Oryza sativa Os05g0123200 (Os05g0123200 protein)

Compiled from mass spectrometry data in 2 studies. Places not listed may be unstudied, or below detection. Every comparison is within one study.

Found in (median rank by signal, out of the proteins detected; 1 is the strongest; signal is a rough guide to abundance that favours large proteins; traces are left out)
  shoot (Oryza sativa with Rhizoctonia solani) — no. 2300 of 4300 (1 study)
  leaf — no. 4100 of 6200 (1 study)

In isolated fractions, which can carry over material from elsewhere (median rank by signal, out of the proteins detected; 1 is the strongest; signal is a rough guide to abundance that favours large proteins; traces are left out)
  shoot, extracellular vesicles — no. 520 of 3900 (1 study)